Title: Equus caballus PYGM (Alpha-1,4 glucan phosphorylase)

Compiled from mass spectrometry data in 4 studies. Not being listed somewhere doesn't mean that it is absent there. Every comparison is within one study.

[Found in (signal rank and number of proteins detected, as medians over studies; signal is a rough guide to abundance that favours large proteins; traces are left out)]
- right ventricle [no. 38 of 4600 (1 study)]
- right atrium [no. 110 of 3900 (2 studies, 31 to 200)]
- left ventricle [no. 140 of 3600 (2 studies, 63 to 210)]
- left atrium [no. 190 of 3100 (3 studies, 31 to 220)]
- deep digital flexor tendon [no. 1100 of 3900 (1 study)]
- superficial digital flexor tendon [no. 1600 of 4600 (1 study)]
- common digital extensor tendon [no. 1700 of 3800 (1 study)]

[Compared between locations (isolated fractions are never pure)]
- deep digital flexor tendon vs common digital extensor tendon [Equus caballus]: 2.2x higher (n=19)